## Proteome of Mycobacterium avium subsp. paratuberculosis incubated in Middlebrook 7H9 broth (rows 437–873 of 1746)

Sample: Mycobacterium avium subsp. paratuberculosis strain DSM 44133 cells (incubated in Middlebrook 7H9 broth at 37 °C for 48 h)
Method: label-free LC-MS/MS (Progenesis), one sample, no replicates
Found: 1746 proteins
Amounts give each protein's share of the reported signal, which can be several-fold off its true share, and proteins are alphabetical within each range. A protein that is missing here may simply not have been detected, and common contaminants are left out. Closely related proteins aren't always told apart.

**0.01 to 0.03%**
AAS02327 – hypothetical protein
AAS02328
AAS02340 – hypothetical protein
AAS02351 – hypothetical protein
AAS02369
AAS02377 – hypothetical protein
AAS02379 – hypothetical protein
AAS02506 – hypothetical protein
AAS02521 – hypothetical protein
AAS02676
AAS02771 – hypothetical protein
AAS02814 – hypothetical protein
AAS02827
AAS02848 – hypothetical protein
AAS03014 – hypothetical protein
AAS03027 – hypothetical protein
AAS03096 – hypothetical protein
AAS03156
AAS03198 – hypothetical protein
AAS03289
AAS03587
AAS03658
AAS03720
AAS03817 – hypothetical protein
AAS03868 – hypothetical protein
AAS04285 – hypothetical protein
AAS04291 – hypothetical protein
AAS04315
AAS04536 – hypothetical protein
AAS04547 – hypothetical protein
AAS04587
AAS04684 – hypothetical protein
AAS04730 – hypothetical protein
AAS04731 – hypothetical protein
AAS04786
AAS04910
AAS04979 – hypothetical protein
AAS05006 – hypothetical protein
AAS05064 – hypothetical protein
AAS05126
AAS05162 – hypothetical protein
AAS05172
AAS05179 – hypothetical protein
AAS05233
AAS05285 – hypothetical protein
AAS05582 – hypothetical protein
AAS05583 – hypothetical protein
AAS05588 – hypothetical protein
AAS05641
AAS05643
AAS05647 – hypothetical protein
AAS05664 – hypothetical protein
AAS05719
AAS05722 – hypothetical protein
AAS05727 – hypothetical protein
AAS05737
AAS05738
AAS05753
AAS05762
AAS05776 – hypothetical protein
AAS05810
AAS05813 – hypothetical protein
AAS05820 – hypothetical protein
AAS05821 – hypothetical protein
AAS05837 – hypothetical protein
AAS05849 – hypothetical protein
AAS05892 – hypothetical protein
AAS05897 – hypothetical protein
AAS05915 – hypothetical protein
AAS05917
AAS05918 – hypothetical protein
AAS05919
AAS05929
AAS05933 – hypothetical protein
AAS05934
AAS05936 – hypothetical protein
AAS05962 – hypothetical protein
AAS05964 – hypothetical protein
AAS05974
AAS06003
AAS06022 – hypothetical protein
AAS06031
AAS06047
AAS06065 – hypothetical protein
AAS06068 – hypothetical protein
AAS06089
AAS06125 – hypothetical protein
AAS06126 – hypothetical protein
AAS06127
AAS06148 – hypothetical protein
AAS06161 – hypothetical protein
AAS06177 – hypothetical protein
AAS06195 – hypothetical protein
AAS06242
AAS06267 – hypothetical protein
AAS06328 – hypothetical protein
AAS06349 – hypothetical protein
AAS06367 – hypothetical protein
AAS06406 – hypothetical protein
AAS06435
AAS06445 – hypothetical protein
AAS06454 – hypothetical protein
AAS06456
AAS06457
AAS06483 – hypothetical protein
AAS06501 – hypothetical protein
AAS06518 – hypothetical protein
AAS06523 – hypothetical protein
AAS06554
AAS06594
AAS06598
AAS06599 – hypothetical protein
AAS06608
AAS06671 – hypothetical protein
AAS06689 – hypothetical protein
AAS06697 – hypothetical protein
AAS06737 – hypothetical protein
AAS06743
AAS06746 – hypothetical protein
AAS06748
AAS06775
AAS06777 – hypothetical protein
AAS06800 – hypothetical protein
AAS06801 – hypothetical protein
AAS06820 – hypothetical protein
AAS06821 – hypothetical protein
AAS06829
AAS06885 – hypothetical protein
AGL37428 – transmembrane ATP-binding protein ABC transporter cydC
AGL38704 – transmembrane serinethreonine-protein kinase A PknA
AGL38818 – putative glycosyl hydrolase
aroA – 3-phosphoshikimate 1-carboxyvinyltransferase
ctaD – Probable cytochrome c oxidase subunit 1
cysA – Sulfate/thiosulfate import ATP-binding protein CysA
disA – DNA integrity scanning protein DisA
dnaA – Chromosomal replication initiator protein DnaA
ENSBTAP00000002023
ENSBTAP00000003409
ENSBTAP00000018382
ENSBTAP00000021260
ENSBTAP00000023552
ENSBTAP00000026377
ENSBTAP00000028221
ENSBTAP00000028685
ENSBTAP00000038673
ENSBTAP00000042445
ENSBTAP00000056163
ETB00024 – iron ABC transporter ATP-binding protein
ETB00025 – hypothetical protein
ETB00040 – phosphoenolpyruvate carboxylase
ETB00078 – 3-oxoacyl-ACP reductase
ETB00080 – hypothetical protein
ETB00082 – membrane protein
ETB00290 – luciferase
ETB00292 – dihydropyrimidine dehydrogenase subunit A
ETB00302 – secretion protein EspR
ETB00438 – prephenate dehydratase
ETB00485 – seryl-tRNA synthetase
ETB00507 – lipid-transfer protein
ETB00514 – cytochrome assembly ABC transporter ATP-binding protein CydD
ETB00518 – pyruvate kinase
ETB00520 – tryptophan synthase subunit beta
ETB00522 – anthranilate synthase subunit I
ETB00547 – excinuclease ABC subunit B
ETB00570 – phosphoribose diphosphate\x3adecaprenyl-phosphate phosphoribosyltransferase
ETB00598 – translation initiation factor IF-3
ETB00602 – hypothetical protein
ETB00636 – arabinofuranosyltransferase
ETB00725 – acyl-CoA dehydrogenase
ETB00740 – lysyl-tRNA synthetase
ETB00771 – GTP-binding protein Der
ETB00922 – FAD-linked oxidase
ETB01056 – ATP-dependent DNA ligase
ETB01089 – stage II sporulation protein E
ETB01093 – hypothetical protein
ETB01168 – penicillin-binding protein
ETB01275 – inorganic pyrophosphatase
ETB01286 – nitrate ABC transporter substrate-binding protein
ETB01287 – polyketide cyclase
ETB01288 – monooxygenase
ETB01297 – monooxygenase
ETB01300 – hypothetical protein
ETB01325 – peptidase M42
ETB01327 – S-adenosyl-L-methionine-dependent methyltransferase
ETB01394 – carbonic anhydrase
ETB01459 – cysteinyl-tRNA synthetase
ETB01607 – 3-beta hydroxysteroid dehydrogenase
ETB01609 – acyl-CoA dehydrogenase
ETB01621 – universal stress protein
ETB01631 – NAD(P)H nitroreductase
ETB01632 – universal stress protein
ETB01638 – short-chain dehydrogenase
ETB01663 – membrane protein
ETB01670 – lipid-transfer protein
ETB01678 – hypothetical protein
ETB01680 – 4-hyroxy-2-oxovalerate aldolase
ETB01681 – acetaldehyde dehydrogenase
ETB01690 – steroid C27-monooxygenase
ETB01693 – short-chain dehydrogenase
ETB01695 – enoyl-CoA hydratase
ETB01702 – DoxX subfamily protein
ETB01762 – 3-ketoacyl-ACP reductase
ETB01834 – phosphoribosylamine--glycine ligase
ETB01843 – alcohol dehydrogenase
ETB01876 – protease
ETB01877 – phosphoribosylaminoimidazole-succinocarboxamide synthase
ETB01903 – membrane protein
ETB01910 – phosphoribosylaminoimidazole synthetase
ETB01929 – Pup--protein ligase
ETB01935 – protein pafC
ETB01950 – PhoU family transcriptional regulator
ETB01951 – phosphate ABC transporter ATP-binding protein
ETB02001 – crotonase
ETB02003 – bacterioferritin
ETB02058 – nitroreductase
ETB02091 – UDP pyrophosphate phosphatase
ETB02114 – hypothetical protein
ETB02123 – hydrolase
ETB02128 – hypothetical protein
ETB02130 – antibiotic biosynthesis monooxygenase
ETB02155 – NADH dehydrogenase
ETB02157 – oxidoreductase
ETB02162 – glutathione S-transferase
ETB02171 – peptide-binding protein
ETB02209 – histidine kinase
ETB02215 – secretion protein EccA
ETB02223 – hypothetical protein
ETB02276 – ATP-dependent DNA ligase
ETB02298 – ATP-dependent DNA helicase PcrA
ETB02302 – sulfate transporter
ETB02323 – hypothetical protein
ETB02335 – N-acetylglucosamine-1-phosphate uridyltransferase
ETB02336 – ribose-phosphate pyrophosphokinase
ETB02339 – short-chain dehydrogenase
ETB02377 – transcriptional regulator
ETB02399 – membrane protein
ETB02414 – hypothetical protein
ETB02457 – preprotein translocase subunit YajC
ETB02466 – sensor histidine kinase
ETB02479 – GTP pyrophosphokinase
ETB02515 – long-chain fatty acid--CoA ligase
ETB02687 – hypothetical protein
ETB02716 – MFS transporter
ETB02879 – quinone oxidoreductase
ETB02979 – glycine cleavage system protein T
ETB03032 – glycosyltransferase
ETB03073
ETB03132 – propionyl-CoA carboxylase subunit beta
ETB03258 – phenylalanyl-tRNA synthetase subunit beta
ETB03325
ETB03377 – ABC transporter ATP-binding protein
ETB03418 – glycine-tRNA synthetase subunit beta
ETB03426 – serine acetyltransferase
ETB03487 – HrcA family transcriptional regulator
ETB03488 – molecular chaperone DnaJ
ETB03613 – sulfate ABC transporter substrate-binding protein
ETB03645 – acyl-CoA dehydrogenase
ETB03664
ETB03731 – alpha-amylase
ETB03794 – DSBA oxidoreductase
ETB04030 – oligoribonuclease
ETB04031
ETB04032 – short-chain dehydrogenase
ETB04103 – alpha/beta hydrolase
ETB04170 – TetR family transcriptional regulator
ETB04300 – glycogen branching protein
ETB04450 – carbonate dehydratase
ETB04535 – membrane protein
ETB04540 – magnesium transporter
ETB04568 – glucose-1-phosphate adenylyltransferase
ETB04569 – membrane protein
ETB04592 – alpha/beta hydrolase
ETB04594 – 2,3,4,5-tetrahydropyridine-2,6-carboxylate N-succinyltransferase
ETB04642 – sulfate adenylyltransferase
ETB04679 – DNA-binding protein
ETB04740 – abortive infection protein
ETB04741 – enoyl-CoA hydratase
ETB04840 – GTP-binding protein YchF
ETB04844 – nitroreductase
ETB04901 – pyridoxal biosynthesis lyase
ETB04910 – pantothenate kinase
ETB04947 – hypothetical protein
ETB04948 – oxidoreductase
ETB04950 – sodium\x3aproton antiporter
ETB04986 – hypothetical protein
ETB05129 – hypothetical protein
ETB05630 – NAD-dependent DNA ligase LigA
ETB06939 – hypothetical protein
fbiA – Phosphoenolpyruvate transferase
frr – Ribosome-recycling factor
gatA – Glutamyl-tRNA(Gln) amidotransferase subunit A
gpmA – 2,3-bisphosphoglycerate-dependent phosphoglycerate mutase
hemL – Glutamate-1-semialdehyde 2,1-aminomutase
ilvC – Ketol-acid reductoisomerase (NADP(+))
ispG – 4-hydroxy-3-methylbut-2-en-1-yl diphosphate synthase (flavodoxin)
MAP_0256 – Putative S-adenosyl-L-methionine-dependent methyltransferase MAP_0256
MAP_4063c – Nucleotide-binding protein MAP_4063c
MAP_4109 – UPF0336 protein MAP_4109
msrA – Peptide methionine sulfoxide reductase MsrA
mtrA – DNA-binding response regulator MtrA
mtrB – Sensor histidine kinase MtrB
nuoB – NADH-quinone oxidoreductase subunit B
nuoC – NADH-quinone oxidoreductase subunit C
proA – Gamma-glutamyl phosphate reductase
pyrD – Dihydroorotate dehydrogenase (quinone)
rplB – Large ribosomal subunit protein uL2
rplC – Large ribosomal subunit protein uL3
rplD – Large ribosomal subunit protein uL4
rplE – Large ribosomal subunit protein uL5
rplJ – Large ribosomal subunit protein uL10
rplO – Large ribosomal subunit protein uL15
rplS – Large ribosomal subunit protein bL19
rplW – Large ribosomal subunit protein uL23
rpsI – Small ribosomal subunit protein uS9
rpsK – Small ribosomal subunit protein uS11
rpsO – Small ribosomal subunit protein uS15
rpsQ – Small ribosomal subunit protein uS17
smc – Chromosome partition protein Smc
thyX – Flavin-dependent thymidylate synthase

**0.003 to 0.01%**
AAS02452
AAS02468 – hypothetical protein
AAS02562 – hypothetical protein
AAS02594
AAS02639
AAS02753 – hypothetical protein
AAS03013 – hypothetical protein
AAS03102
AAS03154 – hypothetical protein
AAS03235 – hypothetical protein
AAS03434 – hypothetical protein
AAS03585
AAS03739 – hypothetical protein
AAS03847 – hypothetical protein
AAS04116 – hypothetical protein
AAS04117 – hypothetical protein
AAS04332 – hypothetical protein
AAS04343 – hypothetical protein
AAS04470 – hypothetical protein
AAS04765 – hypothetical protein
AAS04834 – hypothetical protein
AAS05214
AAS05219 – hypothetical protein
AAS05221
AAS05222 – hypothetical protein
AAS05276 – hypothetical protein
AAS05700 – hypothetical protein
AAS05723
AAS05774 – hypothetical protein
AAS05856
AAS05894 – hypothetical protein
AAS05928
AAS05977
AAS06002 – hypothetical protein
AAS06100
AAS06208
AAS06347 – hypothetical protein
AAS06354 – hypothetical protein
AAS06394 – hypothetical protein
AAS06427
AAS06444
AAS06459 – hypothetical protein
AAS06490 – hypothetical protein
AAS06574 – hypothetical protein
AAS06609
AAS06661
AAS06882
AAS06893
add – Adenosine deaminase
dapA – 4-hydroxy-tetrahydrodipicolinate synthase
dapB – 4-hydroxy-tetrahydrodipicolinate reductase
ENSBTAP00000001613
ENSBTAP00000007438
ENSBTAP00000013522
ENSBTAP00000054179
ETB00011 – membrane protein
ETB00033 – glucose-6-phosphate 1-dehydrogenase
ETB00283 – carboxymuconolactone decarboxylase
ETB00406 – glycerophosphodiester phosphodiesterase
ETB00560 – methyltransferase type 12
ETB00592 – phenylalanyl-tRNA synthetase subunit alpha
ETB00617 – ornithine carbamoyltransferase
ETB00620 – N-acetylglutamate synthase
ETB00691 – histidine kinase
ETB00739 – pantothenate kinase
ETB00761 – tyrosyl-tRNA synthetase
ETB00880 – alpha/beta hydrolase
ETB01137 – luciferase
ETB01169 – metallophosphoesterase
ETB01211 – serine protease
ETB01296 – epoxide hydrolase
ETB01407 – oxidoreductase
ETB01623 – aldo/keto reductase
ETB01645 – 4,5-9,10-diseco-3-hydroxy-5,9, 17-trioxoandrosta-1(10),2-diene-4-oate hydrolase
ETB01668 – NADP oxidoreductase
ETB01669 – DNA-binding protein
ETB01943 – cytidine deaminase
ETB02004 – MFS transporter
ETB02011 – short-chain dehydrogenase
ETB02012 – cyclase
ETB02030 – cysteine--1-D-myo-inosityl 2-amino-2-deoxy-alpha-D-glucopyranoside ligase
ETB02083 – TetR family transcriptional regulator
ETB02133 – F420-dependent oxidoreductase
ETB02134 – methyltransferase type 12
ETB02178 – membrane protein
ETB02214 – molybdenum cofactor biosynthesis protein
ETB02421 – membrane protein
ETB02490 – hypothetical protein
ETB02596 – MarR family transcriptional regulator
ETB02599 – riboflavin synthase subunit alpha
ETB02658 – hypothetical protein
ETB02680 – UDP-N-acetylmuramate--alanine ligase
ETB03089 – flavin-nucleotide-binding protein
ETB03126 – methyltransferase
ETB03200 – diacylglyceryl transferase
ETB03628 – 30S ribosomal protein S20
ETB03855 – glycerol-3-phosphate acyltransferase
ETB04082 – GntR family transcriptional regulator
ETB04391 – hypothetical protein
ETB04507 – regulator
ETB04522 – cold-shock protein
ETB04526 – hypothetical protein
ETB04539 – membrane protein
ETB04543 – ABC transporter substrate-binding protein
ETB04549 – magnesium transporter CorA
ETB04593 – acyl-CoA synthetase
ETB04834 – glycine-tRNA synthetase subunit beta
ETB04884 – fructose 1,6-bisphosphatase
ETB04953 – lauroyl acyltransferase
ETB05034 – membrane protein
ETB05127 – polyphosphate glucokinase
ETB05579 – 50S ribosomal protein L28
psd – Phosphatidylserine decarboxylase proenzyme
rplP – Large ribosomal subunit protein uL16
rplR – Large ribosomal subunit protein uL18
trpD – Anthranilate phosphoribosyltransferase
ybeY – Endoribonuclease YbeY
yidC – Membrane protein insertase YidC